## Canis lupus PML (PML nuclear body scaffold)

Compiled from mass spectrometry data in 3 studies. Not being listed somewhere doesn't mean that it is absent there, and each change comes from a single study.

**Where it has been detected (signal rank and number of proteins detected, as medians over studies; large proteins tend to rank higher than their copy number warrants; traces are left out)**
- mammary tumor: no. 130 of 2000 (1 study)
- endothelial colony-forming cells: no. 1100 of 7200 (1 study)
- MDCK cells (Canis lupus familiaris with Influenza A virus): no. 880 of 1300 (1 study)
- SI-6 cells (Canis lupus familiaris with Influenza A virus): no. 880 of 1300 (1 study)